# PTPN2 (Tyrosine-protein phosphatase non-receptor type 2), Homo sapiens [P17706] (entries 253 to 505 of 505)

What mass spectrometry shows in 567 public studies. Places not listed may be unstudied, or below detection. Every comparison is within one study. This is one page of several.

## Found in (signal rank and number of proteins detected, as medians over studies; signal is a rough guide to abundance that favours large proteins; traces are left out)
- A375 cells; no. 3500 of 6800 (7 studies, 2300 to 5400)
- C-28/I2 cells; no. 2700 of 3800 (1 study)
- pancreatic neuroendocrine neoplasm; no. 3600 of 7000 (1 study)
- VCaP cells; no. 3600 of 7100 (1 study)
- Mast97 cells; no. 4000 of 8700 (1 study)
- HFFF-TERT fibroblasts (Homo sapiens with Human betaherpesvirus 5); no. 3600 of 7000 (2 studies, 2700 to 4500)
- SH-SY5Y cells; no. 4000 of 8400 (9 studies, middle half 3600 to 4300)
- SK-MEL-147 cells; no. 3900 of 8000 (1 study)
- THP-1 cells (Homo sapiens with Semliki Forest virus); no. 3000 of 4900 (1 study)
- NCI-H23 cells; no. 3400 of 6100 (2 studies, 2100 to 4600)
- mammary epithelial and breast cancer cell lines; no. 2800 of 4300 (1 study)
- HepG2 cells; no. 3700 of 7200 (15 studies, middle half 3200 to 4000)
- KM12C cells; no. 3600 of 6800 (1 study)
- GP2d cells; no. 3400 of 6200 (1 study)
- prostate cancer cells; no. 4000 of 8400 (2 studies, 3100 to 4900)
- HMC3 cells; no. 3900 of 8100 (2 studies, 3700 to 4200)
- skin tumor; no. 3500 of 6500 (1 study)
- colorectal cancer organoids; no. 3500 of 6300 (2 studies, 2900 to 4100)
- metastatic pancreatic ductal adenocarcinoma tumor; no. 3700 of 7000 (1 study)
- liver; no. 3100 of 5100 (2 studies, 2900 to 3400)
- PANC-1 cells; no. 3700 of 7200 (4 studies, 3000 to 4700)
- SW1463 cells; no. 4100 of 8600 (1 study)
- THP-1 cells; no. 3400 of 6100 (8 studies, middle half 2700 to 3600)
- glioma stem cells; no. 4100 of 8500 (2 studies, 3400 to 4700)
- SK-OV-3 cells; no. 3100 of 4900 (1 study)
- hTERT RPE-1 cells; no. 3900 of 7800 (2 studies, 3100 to 4800)
- KG-1a cells; no. 3500 of 6000 (1 study)
- melanoma cells; no. 3900 of 7400 (1 study)
- KM12 cells; no. 3700 of 6700 (1 study)
- bile duct; no. 3000 of 4600 (1 study)
- cultured cancer cells; no. 4100 of 8300 (1 study)
- Kasumi-1 cells; no. 3000 of 4500 (3 studies, 2100 to 3100)
- osteosarcoma cells; no. 3800 of 7100 (1 study)
- SNU-387 cells; no. 3600 of 6300 (2 studies, 3200 to 4000)
- OECM-1 cells; no. 3700 of 6700 (1 study)
- HEK293T cells; no. 3900 of 7400 (15 studies, middle half 3200 to 4300)
- KCNR cells; no. 4200 of 8700 (1 study)
- cholangiocytes; no. 4000 of 7500 (1 study)
- fibroblasts (Homo sapiens with Murine respirovirus); no. 3900 of 7300 (1 study)
- DKFZ-BT66 cells; no. 3500 of 5700 (1 study)
- colorectal tumor; no. 4100 of 8000 (2 studies, 3800 to 4400)
- Hep3B2.1-7 cells; no. 3800 of 6600 (1 study)
- EA.hy926 cells; no. 4100 of 7900 (2 studies, 3700 to 4600)
- prefrontal cortex; no. 4300 of 8500 (1 study)
- HEK293 Flp-In cells; no. 4300 of 8400 (1 study)
- medulloblastoma; no. 4200 of 8200 (1 study)
- head and neck squamous cell carcinoma tumor; no. 4500 of 9200 (1 study)
- medulloblastoma tumor; no. 4300 of 8300 (1 study)
- ERα-CALUX cells; no. 3200 of 4700 (1 study)
- foreskin fibroblasts; no. 4000 of 7200 (1 study)
- iPSC-derived macrophages; no. 3400 of 5300 (3 studies, 2200 to 3500)
- PNT1A cells; no. 3400 of 5300 (1 study)
- AGS cells; no. 3400 of 5300 (3 studies, 3400 to 3900)
- COR-L24 cells; no. 4400 of 8500 (1 study)
- HUVEC; no. 4500 of 8900 (2 studies, 3600 to 5400)
- lung tumor; no. 3900 of 6600 (2 studies, 3600 to 4200)
- bladder cancer cell lines; no. 3300 of 4900 (1 study)
- fibroblasts (Homo sapiens with human cytomegalovirus); no. 3900 of 6600 (1 study)
- MEL202 R625G-DEG cells; no. 4300 of 7900 (1 study)
- osteoblasts; no. 4100 of 7100 (1 study)
- WM239A cells; no. 4100 of 7200 (1 study)
- H441 cells; no. 4300 of 7700 (2 studies, 3900 to 4600)
- pericytes; no. 3900 of 6500 (1 study)
- SW1990 cells; no. 4100 of 7000 (1 study)
- CD4+CCR6- T cells; no. 3400 of 5000 (1 study)
- naive T cells; no. 3600 of 5400 (1 study)
- colon organoids; no. 4200 of 7500 (1 study)
- dermal fibroblasts; no. 3800 of 6100 (2 studies, 3800 to 3900)
- bone marrow mesenchymal stem cells; no. 4100 of 7100 (1 study)
- Flp-In 293 cells; no. 4300 of 7700 (1 study)
- cortical organoids; no. 3800 of 6100 (1 study)
- iPSC-derived astrocytes; no. 4100 of 6900 (2 studies, 3800 to 4400)
- valve interstitial cells; no. 4300 of 7600 (1 study)
- HPAC cells; no. 3900 of 6100 (1 study)
- esophagus; no. 3800 of 6000 (1 study)
- A549-ACE2 cells (Homo sapiens with Severe acute respiratory syndrome-related coronavirus); no. 3800 of 5700 (1 study)
- Huh7 cells (Homo sapiens with Severe acute respiratory syndrome coronavirus 2); no. 4400 of 7600 (1 study)
- QBI-293 cells; no. 4200 of 7000 (1 study)
- T-REx-293 cells; no. 4800 of 8900 (1 study)
- 1BR3-hTERT cells; no. 4400 of 7400 (1 study)
- MRC-5 cells (Homo sapiens with Simian adenovirus Y25 with Severe acute respiratory syndrome coronavirus 2); no. 3900 of 5900 (1 study)
- peripheral blood leukemia cells; no. 3800 of 5600 (1 study)
- bronchial epithelial cells; no. 3800 of 5500 (1 study)
- SNU-423 cells; no. 4200 of 6600 (1 study)
- pericytes (Homo sapiens with Human immunodeficiency virus 1 with Severe acute respiratory syndrome coronavirus 2); no. 4100 of 6500 (1 study)
- iPSC-derived cardiac cells; no. 4300 of 6800 (1 study)
- iPSC-derived neurons; no. 4300 of 6900 (3 studies, 4300 to 4400)
- SK-MEL-28 cells; no. 5400 of 11000 (1 study)
- AML blasts; no. 4000 of 5800 (2 studies, 3400 to 4500)
- SK-N-BE(2) cells; no. 4500 of 7600 (1 study)
- A549 cells (Homo sapiens with Human adenovirus C serotype 5); no. 3900 of 5600 (1 study)
- NB1 cells; no. 4800 of 8300 (2 studies, 4300 to 5200)
- pericytes (Homo sapiens with Severe acute respiratory syndrome coronavirus 2); no. 4300 of 6500 (1 study)
- MRC-5 cells; no. 4100 of 5900 (1 study)
- iPSC-derived neuronal cells; no. 4700 of 7600 (1 study)
- skin organoid epidermis; no. 4500 of 7100 (1 study)
- BJ-5ta cells; no. 4300 of 6400 (1 study)
- MCF7 and T47D cells; no. 4700 of 7400 (1 study)
- MelJuSo cells; no. 4400 of 6700 (1 study)
- iPSC-derived midbrain progenitor cells; no. 4400 of 6700 (1 study)
- microglia; no. 4700 of 7200 (1 study)
- retinal pigment epithelium; no. 4700 of 7100 (1 study)
- HFFF-TERT fibroblasts (Homo sapiens with human cytomegalovirus); no. 4800 of 7300 (1 study)
- RC-K8 cells; no. 5000 of 7800 (1 study)
- hESC-derived organoids; no. 4800 of 7200 (1 study)
- NCI-H929 cells; no. 5300 of 8500 (1 study)
- 293T cells (Homo sapiens with Severe acute respiratory syndrome coronavirus 2); no. 5100 of 7600 (1 study)
- 293T cells; no. 5100 of 7600 (1 study)
- iPSC-derived astrocytes (Homo sapiens with JC polyomavirus); no. 5100 of 7600 (1 study)
- brain endothelial cells; no. 5400 of 8500 (1 study)
- THP-1 macrophages (Homo sapiens with Vaccinia virus); no. 5000 of 7200 (1 study)
- LS1034 cells; no. 5200 of 7900 (1 study)
- aortic endothelial cells; no. 5500 of 8600 (1 study)
- ovarian tumor; no. 5500 of 8100 (2 studies, 4800 to 6100)
- liver endothelial cells; no. 5600 of 8400 (1 study)
- lung endothelial cells; no. 5700 of 8500 (1 study)
- D283 Med cells; no. 6100 of 9600 (1 study)
- cardiac endothelial cells; no. 5800 of 8400 (1 study)
- endothelial colony forming cells; no. 5800 of 8300 (1 study)
- blood outgrowth endothelial cells; no. 5800 of 8300 (1 study)

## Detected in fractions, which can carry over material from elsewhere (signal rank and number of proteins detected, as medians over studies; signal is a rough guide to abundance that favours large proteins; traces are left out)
- HEK293T cells, REEP5-positive ER membrane vesicles; no. 310 of 3700 (1 study)
- lung adenocarcinoma cell lines, membranes; no. 250 of 2200 (1 study)
- HEK293T cells, SEC61b-positive ER membrane vesicles; no. 380 of 1700 (1 study)
- BLaER1 cells, chromatin; no. 930 of 4800 (1 study)
- HEK293T cells, microsomes; no. 1500 of 6400 (1 study)
- MDA-MB-231 cells, membranes; no. 1200 of 4300 (1 study)

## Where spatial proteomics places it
- endoplasmic reticulum; liver, HEK293 cells, iNeurons
- nucleus; NCI-H1568 cells, NCI-H1975 cells

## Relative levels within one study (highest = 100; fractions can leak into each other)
- SUM149PT cells 100, HCC38 cells 68, MDA-MB-157 cells 55, BT-20 cells 50, down to T47D cells 33
- MDA-MB-468 cells 100, HCC1937 cells 65, BT-549 cells 57, HCC1599 cells 57, down to SUM185PE cells 40
- EBV B lymphoblastoid cells cell surface 100, BEL-1 cells cell surface 66, RS4;11 cells cell surface 63, SEM cells cell surface 40, down to BV-173 cells cell surface 14
- UT-7 cells 100, U-937 cells 99, HL-60 cells 96, HEL92.1.7 cells 93, down to KG-1a cells 43
- SU.86.86 cells 100, KYSE-270 cells 76, TT cells 29, COR-L24 cells 22
- induced pluripotent stem cells 100, iPSC-derived endothelial cells 28, HUVEC 19
- Jurkat cells 100, CAL-33 cells 62, SK-N-AS cells 43, HEK293T cells 27
- HCT116 cells 100, U2OS cells 95, HEK293T cells 52, RPE1 cells 49
- PH5CH hepatocytes 100, SNU-182 cells 99, Huh7 cells 96, PLC/PRF/5 cells 87, down to SNU-387 cells 30
- Jurkat cells 100, A431 cells 71, LPS141 cells 56, BLM cells 53, down to SK-MEL-147 cells 27
- Panc 10.05 cells 100, PANC-1 cells 60, HPAC cells 50, MIA PaCa-2 cells 49, down to AsPC-1 cells 14
- PH5CM-LTb1 cells 100, PH5CH cells 86, SNU-182 cells 85, Huh7 cells 84, down to SNU-387 cells 25
- fractions of HEK293T cells: REEP5-positive ER membrane vesicles 100, microsomes 16, whole 10
- fractions of HEK293T cells: SEC61b-positive ER membrane vesicles 100, microsomes 17, whole 10

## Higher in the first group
- BRAF-inhibitor-resistant human A375R melanoma cells selected with PLX4032; CR-1-31-B (10 nM, 36 h) vs DMSO: 1.6× (n=4)
- human Caco-2 cells; TNFa-mix vs untreated: 1.7× (n=6)
- brain microvessels isolated from post-mortem human cortex; development group (neonates and infants) vs children and adults: 3× (n=10)
- laser-microdissected epithelial cells from human fallopian tube lesions and high-grade serous carcinoma; invasive carcinoma vs FOXJ1-negative epithelium: 1.8× (n=6)
- human HCT116 colorectal cancer cells; BRG1 knockout after 8 months vs early time point: 2.2× (n=2)
- human HEK293T cells; HBO1 overexpression vs empty vector: quantified only in HBO1 overexpression (n=3)
- human HFF-1 foreskin fibroblasts; HCMV infection (72 h) vs mock, in wild-type cells: 1.7× (n=4)
- human induced pluripotent stem cells 201B7 vs human dermal fibroblasts HDF1388 in culture; iPSC 201B7 vs parental dermal fibroblasts: 2.9× (n=3)
- laser-microdissected inner epidermis (excluding stratum corneum) of human skin biopsies; lesional vs non-lesional skin of psoriasis patients: 2.1× (n=8)
- human iPSC-derived macrophages (KOLF2 line) differentiated in culture; LPS (24 h) vs unstimulated: 1.7× (n=3)
- human KOLF2.1J iPSCs differentiated into neurons in culture; day 28 of neuronal differentiation vs undifferentiated iPSCs: 2.7× (n=5)
- human Ff-I01 iPSCs differentiated into hepatocyte-like cells in 2D culture; day 4 of differentiation vs day 0 iPSCs: 1.4× (n=2)
- human Ff-I01 iPSCs differentiated into hepatocyte-like cells in 2D culture; day 7 of differentiation vs day 0 iPSCs: 1.3× (n=3)
- human K029A melanoma cells; chronic BRAF-inhibitor resistant vs parental, both DMSO-treated: 1.4× (n=3)
- early-stage non-small cell lung cancer tumours; large cell neuroendocrine carcinoma vs adenocarcinoma: 1.3× (n=10)
- human PaTu-8902 pancreatic cancer cells; 500 nM brequinar (7 days) vs DMSO: 1.3× (n=3)
- human PaTu-8902 pancreatic cancer cells; 5 uM brequinar (7 days) vs DMSO: 1.7× (n=3)
- human SU-DHL-6 diffuse large B cell lymphoma cells; EZH2 inhibitor vs DMSO: 2.1× (n=4)
- human THP-1 cells; Semliki Forest virus infection vs mock: 1.5× (n=4)

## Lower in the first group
- human 22Rv1 prostate cancer cells vs human RWPE-1 benign prostate epithelial cells; 22Rv1 prostate cancer cells vs benign RWPE-1 cells, both in MEM: 1.7× (n=3)
- human A1847 ovarian cancer cells; dBET6-resistant vs parental: 2.5× (n=4)
- primary chronic lymphocytic leukemia B cells from peripheral blood of patients, cultured ex vivo; 96 h after BCR stimulation vs before stimulation: 2.1× (n=6)
- 10-week cortical organoids differentiated from human induced pluripotent stem cells vs human induced pluripotent stem cells (UCLiOO017-A-1 line); cortical organoids (IDMA medium) vs undifferentiated iPSCs: 2.1× (n=3)
- 10-week cortical organoids differentiated from human induced pluripotent stem cells vs human induced pluripotent stem cells (UCLiOO017-A-1 line); cortical organoids (BrainPhys medium) vs undifferentiated iPSCs: 1.9× (n=3)
- human HEK293 Flp-In T-REx cells; ATP5MG-tFT expression vs no fusion protein: quantified only in no fusion (n=4)
- human HEK293 Flp-In T-REx cells; ATP5MG-tFT vs ILE-Deg-tFT expression: quantified only in ILE-Deg-tFT (n=4)
- induced hepatocytes differentiated from human iPSCs in culture vs human induced pluripotent stem cells; induced hepatocytes vs iPSCs, both control: 2.1× (n=5)
- H9 human embryonic stem cells differentiating into induced neurons by NGN2 induction; day 6 vs day 0 of neuronal differentiation: 1.5× (n=2)
- H9 human embryonic stem cells differentiating into induced neurons by NGN2 induction; day 8 vs day 0 of neuronal differentiation: 1.7× (n=2)
- H9 human embryonic stem cells differentiating into induced neurons by NGN2 induction; day 10 vs day 0 of neuronal differentiation: 1.8× (n=2)
- H9 human embryonic stem cells differentiating into induced neurons by NGN2 induction; day 12 vs day 0 of neuronal differentiation: 1.8× (n=2)
- human iPSC-derived cells carrying doxycycline-inducible NGN2, cultured feeder-free; day 7 of neuronal induction vs undifferentiated iPSCs: 1.9× (n=3)
- human iPSC-derived cells carrying doxycycline-inducible NGN2, cultured feeder-free; day 14 of neuronal induction vs undifferentiated iPSCs: 2.5× (n=3)
- human iPSC-derived cardiomyocytes; day 60 vs day 5 of maturation, cTnC D65A mutant: 2× (n=3)
- human iPSC-derived endothelial cells vs human induced pluripotent stem cells; iPSC-derived endothelial cells (day 21) vs undifferentiated iPSCs: 3.5× (n=3)
- human induced pluripotent stem cells differentiated into keratinocytes in culture; day 17 of differentiation vs day 0: 1.9× (n=5)
- human NGN3-inducible iPSC-derived neurons (NGN3m line) differentiated in culture; day 5 vs day 3 of doxycycline-induced NGN3 differentiation: 1.5× (n=3)
- human Ff-I01 iPSCs differentiated into hepatocyte-like cells in 2D culture; day 21 of differentiation vs day 0 iPSCs: 1.8× (n=3)
- human JMSU1 bladder cancer cells; erdafitinib-resistant vs parental: 2× (n=3)
- NP-40-soluble proteins of human K562 cells; heat shock (1 h recovery) vs mock shock: 1.3× (n=3)
- NP-40-soluble proteins of human K562 cells; heat shock (2 h recovery) vs mock shock: 1.3× (n=3)
- NP-40-soluble proteins of human K562 cells; heat shock (3 h recovery) vs mock shock: 1.3× (n=3)
- human LNCaP prostate cancer cells vs human RWPE-1 benign prostate epithelial cells; LNCaP prostate cancer cells vs benign RWPE-1 cells, both in MEM: 1.9× (n=3)
- human LUHMES cells differentiated towards neurons in culture; day 15 of differentiation vs day 0, wild type: 3.6× (n=3)
- laser-microdissected cells from FFPE lymph node tissue of a patient with composite lymphoma; classical Hodgkin lymphoma cells vs germinal centre B cells: 2.2× (n=4, technical repeats)
- human MCF10A cells; TGF-β1 (10 days) vs untreated: 1.4× (n=2)
- human MDA-MB-231 breast cancer cells; palbociclib (7 days) vs DMSO, in serum-containing medium: 1.9× (n=2)
- human MDA-MB-231 breast cancer cells; palbociclib (7 days) vs DMSO, serum-free medium for the last 24 h: 1.8× (n=3)
- human PANC-1 pancreatic cancer cells; RMC-7977 (168 h) vs DMSO: 1.6× (n=3)
- human ReNcell neural stem cells differentiated into neurons; day 3 vs day 0 of neuronal induction, 2D culture: 1.4× (n=2)
- human ReNcell neural stem cells differentiated into neurons; day 8 vs day 0 of neuronal induction, 2D culture: 1.6× (n=2)
- human ReNcell neural stem cells differentiated into neurons; day 18 vs day 0 of neuronal induction, 2D culture: 1.5× (n=2)
- human RPE1 cells arrested in G1 with palbociclib; palbociclib 6 days vs 2 days: 1.3× (n=3)
- human SH-SY5Y neuroblastoma cells; retinoic acid in 3% FBS for 6 days vs undifferentiated: 2.2× (n=3)
- human U-2 OS osteosarcoma cells; CPSF6 knockdown vs non-silencing control, both at 32 °C: quantified only in control 32 °C (n=4)
- tissue-engineered human veins; reconditioning with whole blood vs decellularized: 1.4× (n=15)

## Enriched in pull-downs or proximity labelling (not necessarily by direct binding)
- anti-HA pull-downs of ER-enriched post-mitochondrial fractions from human A549 cells; calnexin-HA pull-down vs untagged-cell pull-down, mock-infected: 3.1× (n=6)
- streptavidin BioID pull-downs from human HEK293 T-REx Flp-In cells; BirA*-ALKBH5 pull-down vs BirA* alone: quantified only in ALKBH5 bait (n=3)
- streptavidin pull-downs from human HCT116 cells; PSMB4-tagged pull-down vs untagged wild-type control, not crosslinked: quantified only in PSMB4 tag (n=3)
- streptavidin pull-downs from human HCT116 cells; RPN11-tag pull-down vs untagged wild-type control, both crosslinked: quantified only in RPN11 bait (n=2)
- GFP-Trap pull-downs from human HEK-293 T-REx Flp-In cells; GFP-METTL9 pull-down vs GFP alone: quantified only in GFP-METTL9 (n=3)
- streptavidin pull-downs from human HEK293 cells; EHMT2-BirA*Flag pull-down vs BirA*Flag alone: 11× (n=3)
- GFP-Trap pull-downs from human HEK293 cells overexpressing EGFP-tagged constructs; EGFP-MAST1 truncation mast27 pull-down vs EGFP alone: quantified only in MAST1 trunc 27 (n=3)
- streptavidin pull-downs from human HEK293T (Flp-In T-REx 293) cells with tetracycline-induced expression of the biotin ligase BirA*, grown with biotin; PSMC2-BirA* pull-down vs BirA* alone: 5.5× (n=4)
- streptavidin pull-downs from ER membrane fractions of human HEK293T cells treated with oleic acid; TurboID-TMEM120A vs TurboID-NES: 4.9× (n=3)
- streptavidin pull-downs of biotinylated proteins from human HEK293 T-REx cells expressing miniTurboID-V5; PRICKLE2 miniTurboID vs miniTurboID alone: 2.9× (n=5)
- streptavidin pull-downs of biotinylated proteins from human HEK293 T-REx cells expressing miniTurboID-V5; PRICKLE3 miniTurboID vs miniTurboID alone: 3.2× (n=5)
- pull-downs with immobilised C-SH2 inhibitor peptide beads from human Jurkat T cell lysate vs pull-downs with control beads without peptide from human Jurkat T cell lysate; C-SH2 inhibitor peptide beads vs control beads without peptide: 2.3× (n=4)
- streptavidin pull-downs from human cells with doxycycline-induced NRAS Q61R expression after 14 days of senescence induction; 673A-Ald probe pull-down vs DMSO no-probe control: quantified only in 673A-Ald probe (n=4)
- BioID proximity-labelled proteins from human T-REx HEK293 cells; NS4A BioID vs negative control: 7.4× (n=4)

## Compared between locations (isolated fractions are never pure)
- Homo sapiens A549 cells; late vs early endosomes, infected without amphotericin B: 1.6× lower (n=3)
- Homo sapiens; fibroblasts vs iPSCs: 1.3× lower (n=3)
- Homo sapiens; foreskin fibroblasts vs H9 embryonic stem cells: 1.4× lower (n=3)
- Homo sapiens; foreskin fibroblasts vs HS980 embryonic stem cells: 1.4× lower (n=3)
- human HEK293T cells expressing cleavable epitope-tagged SEC61b; microsomes vs cell lysate: 1.5× higher (n=3)
- Homo sapiens; HepG2 cells vs PH5CH hepatocytes: 2.2× lower (n=3)
- Homo sapiens; HUVECs vs iPSCs: 4.4× lower (n=3)
- Homo sapiens; KURAMOCHI vs NIHOVCAR3 cells: 2.1× lower (n=6)
- Homo sapiens; KURAMOCHI vs CAOV3 cells: 1.9× lower (n=6)

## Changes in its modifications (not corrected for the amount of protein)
- K287 acetylation (P17706): human HAP1 cells; HDAC2 knockout with catalytically inactive HDAC2 vs wild type: 1.6× higher (n=3)
- S293 phosphorylation (P17706): human Jurkat T cells; activation for 6 h vs unstimulated: 1.6× higher (n=3)
- S293 phosphorylation (P17706): human OVCAR-8 ovarian cancer cells; brigatinib (2.5 µM, 24 h) vs untreated: 1.6× lower (n=3)
- S298 phosphorylation (P17706): human BL-2 Burkitt lymphoma cells; 30 min anti-IgM stimulation vs unstimulated, both with DMSO solvent: 2.4× higher (n=2)
- S298 phosphorylation (P17706): human BT-474 cells; 10% serum (10 min) vs untreated: 2.3× higher (n=4)
- S298 phosphorylation (P17706): human cardiac myocytes (HCM) in culture; 10% serum (10 min) vs untreated: 2.6× higher (n=4)
- S298 phosphorylation (P17706): human DLD-1 cells; 10% serum (10 min) vs untreated: 1.7× higher (n=4)
- S298 phosphorylation (P17706): human HCT116 cells; Salmonella infection (30 min) vs uninfected: 2.6× higher (n=3)
- S298 phosphorylation (P17706): human HCT116 cells; Salmonella infection (2 h) vs uninfected: 2× higher (n=3)
- S298 phosphorylation (P17706): human MCF-7 breast cancer cells; FGF4 (1 h) vs untreated: 2.2× higher (n=3)
- S298 phosphorylation (P17706): human OVCAR5 ovarian cancer cells; cisplatin for 24 h vs untreated, V5-CT45 cells: 1.9× higher (n=4)
- S298 phosphorylation (P17706): human PANC-1 pancreatic carcinoma cells; vvDD-IL2 vaccinia virus infection vs mock: 1.6× higher (n=4)
- S298 phosphorylation (P17706): human retinal pigment epithelial cells; okadaic acid vs untreated: 1.4× higher (n=3)
- S298 phosphorylation (P17706): human SW-480 colorectal adenocarcinoma cells; LB-100 (4 µM, 12 h) vs untreated: 1.7× higher (n=4)
- S298 phosphorylation (P17706): human U2OS osteosarcoma cells; ionizing irradiation vs untreated, RNA-Bee lysis: 2.4× higher (n=3)
- S304 phosphorylation (P17706): human 5637 bladder cancer cells; hypoxia and glucose deprivation vs normoxia and glucose-replete: 2.4× lower (n=3)
- S304 phosphorylation (P17706): human 59M ovarian cancer cells; CT45 siRNA vs control siRNA, carboplatin: 2.2× lower (n=4)
- S304 phosphorylation (P17706): FACS-sorted erythroid cells from in vitro differentiation of human CD34+ hematopoietic stem and progenitor cells; orthochromatic stage vs polychromatophilic stage: 4.5× lower (n=4)
- S304 phosphorylation (P17706): human NCI-H358 lung cancer cells; MRTX1257 (24 h) vs DMSO: 2.3× lower (n=4)
- S304 phosphorylation (P17706): human HCT116 cells; Salmonella infection (30 min) vs uninfected: 2× lower (n=3)
- S304 phosphorylation (P17706): human HCT116 cells; Salmonella infection (2 h) vs uninfected: 2× lower (n=3)
- S304 phosphorylation (P17706): human MIA PaCa-2 pancreatic cancer cells; MRTX1257 (24 h) vs DMSO: 2.4× lower (n=4)
- S304 phosphorylation (P17706): human pancreatic ductal adenocarcinoma cells; copanlisib (24 h) vs vehicle control (24 h): 2.2× lower (n=3)
- S304 phosphorylation (P17706): human pancreatic ductal adenocarcinoma cells; copanlisib plus subasumstat (24 h) vs vehicle control (24 h): 2× lower (n=3)
- S304 phosphorylation (P17706): human retinal pigment epithelial cells; USP7 inhibitor (2 h) vs untreated: 2× lower (n=3)
- S304 phosphorylation (P17706): human retinal pigment epithelial cells; USP7 inhibitor (4 h) vs untreated: 2× lower (n=2)
- S304 phosphorylation (P17706): human retinal pigment epithelial cells; okadaic acid vs untreated: 1.3× lower (n=3)
- S304 phosphorylation (P17706): human RPE1 epithelial cells; DYRK1B-SFB overexpression (doxycycline, 36 h) vs DYRK1B control line: 2.6× lower (n=2)
- S304 phosphorylation (P17706): human pluripotent stem cells differentiating into cerebral organoids; 4 days vs 0 min of differentiation: 1.4× lower (n=4)
- S304 phosphorylation (P17706): human pluripotent stem cells differentiating into cerebral organoids; 8 days vs 0 min of differentiation: 2× lower (n=4)
- S304 phosphorylation (P17706): human SW837 colorectal cancer cells; MRTX1257 (24 h) vs DMSO: 1.4× lower (n=4)
- S304 phosphorylation (P17706): human SW837 colorectal cancer cells; MRTX1257 (72 h) vs DMSO: 1.5× lower (n=4)